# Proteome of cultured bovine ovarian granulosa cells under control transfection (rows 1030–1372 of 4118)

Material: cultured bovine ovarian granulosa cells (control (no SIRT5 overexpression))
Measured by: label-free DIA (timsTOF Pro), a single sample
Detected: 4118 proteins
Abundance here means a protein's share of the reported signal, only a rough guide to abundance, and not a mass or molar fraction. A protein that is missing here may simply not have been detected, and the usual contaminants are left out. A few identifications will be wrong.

Integrin alpha-3 (ITGA3) | 220 ppm
CD44 antigen (CD44) | 220 ppm
F1MH61 | 220 ppm
Erbin (ERBIN) | 220 ppm
Small glutamine-rich tetratricopeptide repeat-containing protein alpha (SGTA) | 220 ppm
Retinoic acid induced 14 (RAI14) | 220 ppm
Translocon-associated protein subunit delta (SSR4) | 220 ppm
Deoxyhypusine hydroxylase (DOHH) | 220 ppm
Serine/arginine-rich splicing factor 10 (SRSF10) | 220 ppm
Proteasome subunit beta type-3 (PSMB3) | 220 ppm
Cysteine-rich protein 2 (CRIP2) | 220 ppm
Basic leucine zipper and W2 domains 1 (BZW1) | 220 ppm
Phenylalanine--tRNA ligase alpha subunit (FARSA) | 220 ppm
Pro-cathepsin H (CTSH) | 220 ppm
Serine/threonine-protein phosphatase 2A 56 kDa regulatory subunit (PPP2R5D) | 220 ppm
ORM1-like protein 1 (ORMDL1) | 220 ppm
Hypoxanthine-guanine phosphoribosyltransferase (HPRT1) | 220 ppm
EGF domain-specific O-linked N-acetylglucosamine transferase (EOGT) | 220 ppm
COP9 signalosome complex subunit 2 (COPS2) | 220 ppm
Vacuolar protein-sorting-associated protein 25 (VPS25) | 220 ppm
Mitochondrial adenyl nucleotide antiporter SLC25A24 (SLC25A24) | 220 ppm
Histidine--tRNA ligase, cytoplasmic (HARS1) | 220 ppm
procollagen-lysine 5-dioxygenase (PLOD3) | 220 ppm
Electrogenic aspartate/glutamate antiporter SLC25A13, mitochondrial (SLC25A13) | 220 ppm
Mitochondrial import receptor subunit TOM40 homolog (TOMM40) | 220 ppm
Nucleoporin 88kDa (NUP88) | 220 ppm
NADH dehydrogenase [ubiquinone] 1 alpha subcomplex subunit 5 (NDUFA5) | 220 ppm
Heat shock 70kD protein binding protein (ST13) | 220 ppm
heme oxygenase (biliverdin-producing) (HMOX2) | 220 ppm
Glycosyltransferase 8 domain-containing protein 1 (GLT8D1) | 220 ppm
Paxillin (PXN) | 220 ppm
Latexin (LXN) | 220 ppm
CHMP4B protein (CHMP4B) | 220 ppm
Caveolin-1 (CAV1) | 220 ppm
Tyrosine-protein kinase (YES1) | 220 ppm
Thioredoxin-related transmembrane protein 1 (TMX1) | 220 ppm
Cysteine--tRNA ligase, cytoplasmic (CARS1) | 220 ppm
Serpin B6 (SERPINB6) | 220 ppm
BCL2 associated transcription factor 1 (BCLAF1) | 220 ppm
peptidylprolyl isomerase (FKBP8) | 210 ppm
1,4-alpha-glucan-branching enzyme (GBE1) | 210 ppm
Phosphatidylinositol 4-kinase type 2 (PI4K2A) | 210 ppm
Dual specificity mitogen-activated protein kinase kinase 1 (MAP2K1) | 210 ppm
Cytosolic non-specific dipeptidase (CNDP2) | 210 ppm
Glucosamine-6-phosphate deaminase 1 (GNPDA1) | 210 ppm
Putative protein-lysine deacylase ABHD14B (ABHD14B) | 210 ppm
Calcium-binding protein 39 (CAB39) | 210 ppm
Eukaryotic translation initiation factor 2 subunit 2 (EIF2S2) | 210 ppm
Multiple inositol polyphosphate phosphatase 1 (MINPP1) | 210 ppm
small monomeric GTPase (RALB) | 210 ppm
Sorting nexin-3 (SNX3) | 210 ppm
Cytoskeleton-associated protein 5 (CKAP5) | 210 ppm
26S proteasome non-ATPase regulatory subunit 14 (PSMD14) | 210 ppm
Programmed cell death protein 10 (PDCD10) | 210 ppm
Eukaryotic translation elongation factor 1 epsilon-1 (EEF1E1) | 210 ppm
Na(+)/H(+) exchange regulatory cofactor NHE-RF1 (NHERF1) | 210 ppm
Proteasome subunit alpha type-7 (PSMA7) | 210 ppm
Serine/threonine-protein phosphatase 2A 56 kDa regulatory subunit (PPP2R5C) | 210 ppm
Ribose-phosphate pyrophosphokinase 1 (PRPS1) | 210 ppm
Kinesin-like protein (KIF5B) | 210 ppm
Mitochondrial proton/calcium exchanger protein (LETM1) | 210 ppm
Armadillo repeat containing 10 (ARMC10) | 210 ppm
Core histone macro-H2A (MACROH2A1) | 210 ppm
Myeloid-derived growth factor (MYDGF) | 210 ppm
Vacuolar protein sorting-associated protein 45 (VPS45) | 210 ppm
Cysteine and histidine-rich domain-containing protein 1 (CHORDC1) | 210 ppm
Small ribosomal subunit protein eS6 (RPS6) | 210 ppm
Clustered mitochondria protein homolog (CLUH) | 210 ppm
Insulin-degrading enzyme (IDE) | 210 ppm
Glycogen debranching enzyme (AGL) | 210 ppm
ADP-ribosylation factor-like protein 3 (ARL3) | 210 ppm
Nipsnap homolog 1 (NIPSNAP1) | 210 ppm
eIF5-mimic protein 1 (BZW2) | 210 ppm
Heat shock protein 105 kDa (HSPH1) | 210 ppm
A0A3Q1M4W9 | 210 ppm
Methionine--tRNA ligase, cytoplasmic (MARS1) | 210 ppm
Casein kinase II subunit alpha (CSNK2A1) | 210 ppm
Guanine nucleotide-binding protein-like 1 (GNL1) | 210 ppm
Polyadenylate-binding protein (PABPC4) | 210 ppm
Guanine nucleotide-binding protein G(I)/G(S)/G(T) subunit beta-1 (GNB1) | 210 ppm
Hydroxymethylglutaryl-CoA lyase, mitochondrial (HMGCL) | 210 ppm
Kinesin light chain (KLC1) | 210 ppm
V-type proton ATPase subunit G 1 (ATP6V1G1) | 210 ppm
TIP41-like protein (TIPRL) | 210 ppm
PPFIA binding protein 1 (PPFIBP1) | 210 ppm
Phosphatidylinositol glycan anchor biosynthesis class T (PIGT) | 210 ppm
Large ribosomal subunit protein mL37 (MRPL37) | 200 ppm
Protein MON2 homolog (MON2) | 200 ppm
Enhancer of mRNA-decapping protein 4 (EDC4) | 200 ppm
Sphingosine-1-phosphate lyase 1 (SGPL1) | 200 ppm
SUMO-conjugating enzyme UBC9 (UBE2I) | 200 ppm
Nucleobindin 2 (NUCB2) | 200 ppm
Lipoamide acyltransferase component of branched-chain alpha-keto acid dehydrogenase complex, mitochondrial (DBT) | 200 ppm
Guanine nucleotide-binding protein G(s) subunit alpha isoforms short (GNAS) | 200 ppm
Isoleucine--tRNA ligase, mitochondrial (IARS2) | 200 ppm
AP-2 complex subunit sigma (AP2S1) | 200 ppm
DNA repair nuclease/redox regulator APEX1 (APEX1) | 200 ppm
Sorting nexin (SNX18) | 200 ppm
Activator of 90 kDa heat shock protein ATPase homolog 1 (AHSA1) | 200 ppm
NADH dehydrogenase [ubiquinone] 1 beta subcomplex subunit 5, mitochondrial (NDUFB5) | 200 ppm
Proteasome adapter and scaffold protein ECM29 (ECPAS) | 200 ppm
Zinc finger CCCH-type containing, antiviral 1 (ZC3HAV1) | 200 ppm
MAGE family member D2 (MAGED2) | 200 ppm
Developmentally-regulated GTP-binding protein 1 (DRG1) | 200 ppm
RAB32, member RAS onco family (RAB32) | 200 ppm
Ubiquitin carboxyl-terminal hydrolase isozyme L3 (UCHL3) | 200 ppm
AP-3 complex subunit beta-1 (AP3B1) | 200 ppm
Ubiquitin-conjugating enzyme E2 Q2 (UBE2Q2) | 200 ppm
FUBP3 protein (FUBP3) | 200 ppm
Signal recognition particle receptor subunit alpha (SRPRA) | 200 ppm
Beta-catenin-like protein 1 (CTNNBL1) | 200 ppm
CCR4-NOT transcription complex subunit 1 (CNOT1) | 200 ppm
Ribosomal protein eL22-like (RPL22L1) | 200 ppm
Arf-GAP domain and FG repeat-containing protein 1 (AGFG1) | 200 ppm
Thioredoxin-like protein 1 (TXNL1) | 200 ppm
Dolichol-phosphate mannosyltransferase subunit 1 (DPM1) | 200 ppm
Mitochondrial 2-oxoglutarate/malate carrier protein (SLC25A11) | 200 ppm
DnaJ homolog subfamily A member 2 (DNAJA2) | 200 ppm
G1 to S phase transition 1 (GSPT1) | 200 ppm
Delta-1-pyrroline-5-carboxylate dehydrogenase, mitochondrial (ALDH4A1) | 200 ppm
Soluble scavenger receptor cysteine-rich domain-containing protein SSC5D (HHIPL1) | 200 ppm
Pitrilysin metalloproteinase 1 (PITRM1) | 200 ppm
MOB kinase activator 1B (MOB1B) | 200 ppm
NADH dehydrogenase [ubiquinone] iron-sulfur protein 2, mitochondrial (NDUFS2) | 200 ppm
UBX domain-containing protein 1 (UBXN1) | 200 ppm
Lysophosphatidylcholine acyltransferase 1 (LPCAT1) | 200 ppm
Guanine nucleotide-binding protein subunit alpha (GNAQ) | 200 ppm
SEC23 interacting protein (SEC23IP) | 200 ppm
Cytochrome c oxidase subunit 5A, mitochondrial (COX5A) | 200 ppm
protein-histidine N-methyltransferase (SETD3) | 190 ppm
Adipocyte plasma membrane-associated protein (APMAP) | 190 ppm
Huntingtin-interacting protein K (HYPK) | 190 ppm
Mitochondrial import inner membrane translocase subunit (TIMM13) | 190 ppm
Vacuolar protein sorting-associated protein 4B (VPS4B) | 190 ppm
Large ribosomal subunit protein uL14m (MRPL14) | 190 ppm
Isoamyl acetate-hydrolyzing esterase 1 homolog (IAH1) | 190 ppm
Caspase-3 (CASP3) | 190 ppm
Dedicator of cytokinesis 7 (DOCK7) | 190 ppm
Lymphocyte cytosolic protein 1 (LCP1) | 190 ppm
Rho guanine nucleotide exchange factor 1 (ARHGEF1) | 190 ppm
Fructose-bisphosphate aldolase (ALDOC) | 190 ppm
Heme-binding protein 1 (HEBP1) | 190 ppm
Histone-binding protein RBBP4 (RBBP4) | 190 ppm
Nicalin (NCLN) | 190 ppm
SURF1-like protein (SURF1) | 190 ppm
Replication protein A subunit (RPA1) | 190 ppm
Nicastrin (NCSTN) | 190 ppm
Ran-specific GTPase-activating protein (RANBP1) | 190 ppm
Splicing factor 3a subunit 3 (SF3A3) | 190 ppm
NADH dehydrogenase [ubiquinone] 1 subunit C2 (NDUFC2) | 190 ppm
Leukotriene A-4 hydrolase (LTA4H) | 190 ppm
C-1-tetrahydrofolate synthase, cytoplasmic (MTHFD1) | 190 ppm
Golgi SNAP receptor complex member 1 (GOSR1) | 190 ppm
Tissue alpha-L-fucosidase (FUCA1) | 190 ppm
Isochorismatase domain-containing protein 2 (ISOC2) | 190 ppm
Large ribosomal subunit protein eL39 (RPL39) | 190 ppm
ATP binding cassette subfamily D member 3 (ABCD3) | 190 ppm
Deoxyribonuclease-2-alpha (DNASE2) | 190 ppm
Tubulin-specific chaperone D (TBCD) | 190 ppm
Biphenyl hydrolase like (BPHL) | 190 ppm
Striatin-3 (STRN3) | 190 ppm
Proteasome subunit alpha type-4 (PSMA4) | 190 ppm
L-aminoadipate-semialdehyde dehydrogenase-phosphopantetheinyl transferase (AASDHPPT) | 190 ppm
NPC intracellular cholesterol transporter 1 (NPC1) | 190 ppm
Cytochrome b-c1 complex subunit 7 (UQCRB) | 190 ppm
Serine/threonine-protein phosphatase 2A 56 kDa regulatory subunit (PPP2R5A) | 190 ppm
LIM and cysteine-rich domains protein 1 (LMCD1) | 190 ppm
Rho-associated protein kinase 2 (ROCK2) | 190 ppm
calcium/calmodulin-dependent protein kinase (CAMK2D) | 190 ppm
Xaa-Pro dipeptidase (PEPD) | 190 ppm
ATP-dependent RNA helicase DHX15 (DHX15) | 190 ppm
A0A3Q1LHE1 | 190 ppm
Adenylate kinase 4, mitochondrial (AK4) | 190 ppm
tRNA N6-adenosine threonylcarbamoyltransferase (OSGEP) | 180 ppm
AP-3 complex subunit delta-1 (AP3D1) | 180 ppm
Kinesin-like protein KIF2A (KIF2A) | 180 ppm
Protein PRRC1 (PRRC1) | 180 ppm
Mannose-1-phosphate guanylyltransferase regulatory subunit alpha (GMPPA) | 180 ppm
Thioredoxin, mitochondrial (TXN2) | 180 ppm
ADP ribosylation factor like GTPase 8A (ARL8A) | 180 ppm
Cullin-2 (CUL2) | 180 ppm
Serine-threonine kinase receptor-associated protein (STRAP) | 180 ppm
Large ribosomal subunit protein bL28m (MRPL28) | 180 ppm
Phosphatidylinositol transfer protein alpha isoform (PITPNA) | 180 ppm
Exocyst complex component Sec8 (EXOC4) | 180 ppm
Eukaryotic initiation factor 4A-III (EIF4A3) | 180 ppm
26S proteasome non-ATPase regulatory subunit 4 (PSMD4) | 180 ppm
Tankyrase 1 binding protein 1 (TNKS1BP1) | 180 ppm
A0A3Q1M0P0 | 180 ppm
COP9 signalosome complex subunit 1 (GPS1) | 180 ppm
Leukocyte elastase inhibitor (SERPINB1) | 180 ppm
Protein transport protein sec16 (SEC16A) | 180 ppm
Importin subunit alpha (KPNA2) | 180 ppm
Serine/threonine-protein phosphatase PGAM5, mitochondrial (PGAM5) | 180 ppm
CYFIP-related Rac1 interactor B (CYRIB) | 180 ppm
Small ribosomal subunit protein eS17 (RPS17) | 180 ppm
Dehydrogenase/reductase (SDR family) member 1 (DHRS1) | 180 ppm
COP9 signalosome complex subunit 4 (COPS4) | 180 ppm
Leucine-rich repeat flightless-interacting protein 2 (LRRFIP2) | 180 ppm
Serine/threonine-protein kinase 24 (STK24) | 180 ppm
Thioredoxin domain-containing protein 12 (TXNDC12) | 180 ppm
Leucyl-cystinyl aminopeptidase (LNPEP) | 180 ppm
Mitochondrial Rho GTPase 1 (RHOT1) | 180 ppm
Protein NDRG2 (NDRG2) | 180 ppm
Leucine zipper transcription factor-like protein 1 (LZTFL1) | 180 ppm
Pyridoxal-dependent decarboxylase domain-containing protein 1 (PDXDC1) | 180 ppm
Fragile X messenger ribonucleoprotein 1 (FMR1) | 180 ppm
Protein mago nashi homolog 2 (MAGOHB/MAGOH) | 180 ppm
Chitinase domain-containing protein 1 (CHID1) | 180 ppm
Histocompatibility minor 13 (HM13) | 180 ppm
Ephrin type-A receptor 2 (EPHA2) | 180 ppm
serine C-palmitoyltransferase (SPTLC2) | 180 ppm
Rap1 GTPase-GDP dissociation stimulator 1 (RAP1GDS1) | 180 ppm
Trifunctional purine biosynthetic protein adenosine-3 (GART) | 180 ppm
Acyl-protein thioesterase 1 (LYPLA1) | 180 ppm
DnaJ homolog subfamily C member 10 (DNAJC10) | 180 ppm
Integrator complex subunit 1 (INTS1) | 180 ppm
ATPase family AAA domain-containing protein 3 (ATAD3) | 180 ppm
Glyoxalase domain-containing protein 4 (GLOD4) | 180 ppm
A0A3S5ZPE0 | 180 ppm
Sorting nexin (SNX6) | 180 ppm
Flotillin-1 (FLOT1) | 180 ppm
Rieske domain-containing protein (CMAH) | 180 ppm
Ester hydrolase C11orf54 homolog (Q2HJH3) | 180 ppm
Protein S100 (S100A11) | 180 ppm
Hippocalcin-like protein 1 (HPCAL1) | 180 ppm
Nucleosome assembly protein 1-like 4 (NAP1L4) | 180 ppm
Transmembrane 9 superfamily member (TM9SF3) | 180 ppm
NADH dehydrogenase [ubiquinone] iron-sulfur protein 6, mitochondrial (NDUFS6) | 180 ppm
Cadherin-2 (CDH2) | 180 ppm
Tetratricopeptide repeat protein 1 (TTC1) | 180 ppm
Nuclear receptor-binding protein (NRBP1) | 180 ppm
DnaJ heat shock protein family (Hsp40) member C13 (DNAJC13) | 170 ppm
Prenylcysteine oxidase 1 (PCYOX1) | 170 ppm
palmitoyl-CoA hydrolase (ACOT7) | 170 ppm
GDP-fucose protein O-fucosyltransferase 2 (POFUT2) | 170 ppm
Large ribosomal subunit protein eL24 (RPL24) | 170 ppm
Annexin A3 (ANXA3) | 170 ppm
H/ACA ribonucleoprotein complex subunit DKC1 (DKC1) | 170 ppm
F1MVT7 | 170 ppm
MYG1 exonuclease (MYG1) | 170 ppm
Septin-11 (SEPTIN11) | 170 ppm
Vesicle amine transport protein 1 homolog (T. californica)-like (VAT1L) | 170 ppm
Pre-mRNA processing factor 40 homolog A (PRPF40A) | 170 ppm
Nucleoporin 205 (NUP205) | 170 ppm
Ubiquitin-conjugating enzyme E2 K (UBE2K) | 170 ppm
STEAP family member 1 (STEAP1) | 170 ppm
RNA-binding protein RO60 (RO60) | 170 ppm
Eukaryotic translation initiation factor 4H (EIF4H) | 170 ppm
Peroxisomal carnitine O-octanoyltransferase (CROT) | 170 ppm
Small ribosomal subunit protein uS14 (RPS29) | 170 ppm
Aminoacyl tRNA synthetase complex interacting multifunctional protein 1 (AIMP1) | 170 ppm
FACT complex subunit SSRP1 (SSRP1) | 170 ppm
Serpin B8 (SERPINB8) | 170 ppm
CDP-diacylglycerol--inositol 3-phosphatidyltransferase (CDIPT) | 170 ppm
Large ribosomal subunit protein uL15m (MRPL15) | 170 ppm
Calcineurin B homologous protein 1 (CHP1) | 170 ppm
Unconventional myosin-XVIIIa (MYO18A) | 170 ppm
Ubiquitin carboxyl-terminal hydrolase isozyme L5 (UCHL5) | 170 ppm
Nucleobindin-1 (NUCB1) | 170 ppm
Importin subunit alpha-7 (KPNA6) | 170 ppm
Thyroid receptor-interacting protein 6 (TRIP6) | 170 ppm
Very-long-chain 3-oxoacyl-CoA reductase (HSD17B12) | 170 ppm
Rab GTPase-binding effector protein 2 (RABEP2) | 170 ppm
Cytoplasmic aconitate hydratase (ACO1) | 170 ppm
Muscleblind like splicing regulator 1 (MBNL1) | 170 ppm
Hydroxymethylglutaryl-CoA synthase (HMGCS1) | 170 ppm
RNA-binding protein 14 (RBM14) | 170 ppm
Large ribosomal subunit protein mL63 (MRPL57) | 170 ppm
TBC1 domain family member 17 (TBC1D17) | 170 ppm
Heteroous nuclear ribonucleoprotein L like (HNRNPLL) | 170 ppm
F6RXS3 | 170 ppm
Cold shock domain-containing protein E1 (CSDE1) | 170 ppm
Oxysterol-binding protein (OSBPL9) | 170 ppm
Myc box-dependent-interacting protein 1 (BIN1) | 170 ppm
Cytoplasmic FMR1-interacting protein (CYFIP1) | 170 ppm
Bcl-2 homologous antagonist/killer (BAK1) | 170 ppm
Exosome complex component RRP41 (EXOSC4) | 170 ppm
Importin subunit alpha (KPNA3) | 170 ppm
Peptidyl-prolyl cis-trans isomerase D (PPID) | 170 ppm
non-specific serine/threonine protein kinase (PAK2) | 170 ppm
5'-nucleotidase domain containing 2 (NT5DC2) | 170 ppm
45 kDa calcium-binding protein (SDF4) | 170 ppm
NADH dehydrogenase [ubiquinone] iron-sulfur protein 7, mitochondrial (NDUFS7) | 170 ppm
BAG family molecular chaperone regulator 3 (BAG3) | 170 ppm
CTP synthase (CTPS1) | 170 ppm
Protein sel-1 homolog 1 (SEL1L) | 170 ppm
Endoplasmic reticulum protein SC65 (P3H4) | 170 ppm
Anamorsin (CIAPIN1) | 170 ppm
Constitutive coactivator of PPAR-gamma-like protein 1 (FAM120A) | 170 ppm
Translational activator of cytochrome c oxidase 1 (TACO1) | 160 ppm
Procathepsin L (CTSL/CTSV) | 160 ppm
Diablo IAP-binding mitochondrial protein (DIABLO) | 160 ppm
PAT complex subunit CCDC47 (CCDC47) | 160 ppm
N-acetylgalactosamine-6-sulfatase (GALNS) | 160 ppm
Pyrroline-5-carboxylate reductase 1, mitochondrial (PYCR1) | 160 ppm
Galactosylgalactosylxylosylprotein 3-beta-glucuronosyltransferase (B3GAT3) | 160 ppm
Cleavage and polyadenylation specificity factor subunit 5 (NUDT21) | 160 ppm
Ubiquitin carboxyl-terminal hydrolase (USP15) | 160 ppm
Cytoplasmic dynein 1 intermediate chain 2 (DYNC1I2) | 160 ppm
Serine/arginine-rich splicing factor 9 (LOC101903900) | 160 ppm
NADH dehydrogenase [ubiquinone] 1 beta subcomplex subunit 1 (NDUFB1) | 160 ppm
Superkiller complex protein 3 (SKIC3) | 160 ppm
DBIRD complex subunit ZNF326 (ZNF326) | 160 ppm
DAZ-associated protein 1 (DAZAP1) | 160 ppm
Thrombospondin-1 (THBS1) | 160 ppm
Eukaryotic translation initiation factor 3 subunit G (EIF3G) | 160 ppm
Coatomer subunit zeta-1 (COPZ1) | 160 ppm
Transmembrane protein 214 (TMEM214) | 160 ppm
NADH dehydrogenase [ubiquinone] 1 beta subcomplex subunit 11, mitochondrial (NDUFB11) | 160 ppm
Growth factor receptor-bound protein 2 (GRB2) | 160 ppm
glycogenin glucosyltransferase (GYG1) | 160 ppm
non-specific serine/threonine protein kinase (RPS6KA3) | 160 ppm
Serine/arginine-rich splicing factor 6 (SRSF6) | 160 ppm
Golgi resident protein GCP60 (ACBD3) | 160 ppm
Glycerol-3-phosphate dehydrogenase, mitochondrial (GPD2) | 160 ppm
Alpha-ketoglutarate dehydrogenase component 4 (KGD4) | 160 ppm
Elongation factor G, mitochondrial (GFM1) | 160 ppm
ERO1-like protein alpha (ERO1A) | 160 ppm
Filamin-binding LIM protein 1 (FBLIM1) | 160 ppm
Ran GTPase-activating protein 1 (RANGAP1) | 160 ppm
Proteasome subunit alpha type-2 (PSMA2) | 160 ppm
Lysosomal acid glucosylceramidase (GBA1) | 160 ppm
WASH complex subunit 5 (WASHC5) | 160 ppm
Aspartyl/asparaginyl beta-hydroxylase (ASPH) | 160 ppm
Phosphatidylserine lipase ABHD16A (ABHD16A) | 160 ppm
Leucine-rich repeat-containing protein 40 (LRRC40) | 160 ppm
Activated RNA polymerase II transcriptional coactivator p15 (SUB1) | 160 ppm
SEC24 homolog B, COPII coat complex component (SEC24B) | 160 ppm
Propionyl-CoA carboxylase subunit alpha (PCCA) | 160 ppm
NEDD8-conjugating enzyme Ubc12 (UBE2M) | 160 ppm
MICOS complex subunit MIC19 (CHCHD3) | 160 ppm
Propionyl-CoA carboxylase beta chain, mitochondrial (PCCB) | 160 ppm
Hsp70-binding protein 1 (HSPBP1) | 160 ppm
Ubiquilin 1 (UBQLN1) | 160 ppm
F-actin-capping protein subunit alpha-2 (CAPZA2) | 160 ppm
Mitochondrial fission factor (MFF) | 160 ppm
cAMP-dependent protein kinase type I-alpha regulatory subunit (PRKAR1A) | 160 ppm
NHL repeat-containing protein 2 (NHLRC2) | 160 ppm
Heterogeneous nuclear ribonucleoprotein H2 (HNRNPH2) | 160 ppm
Phosphoenolpyruvate carboxykinase [GTP], mitochondrial (PCK2) | 160 ppm
Eukaryotic translation initiation factor 3 subunit K (EIF3K) | 160 ppm
Glucosamine 6-phosphate N-acetyltransferase (GNPNAT1) | 160 ppm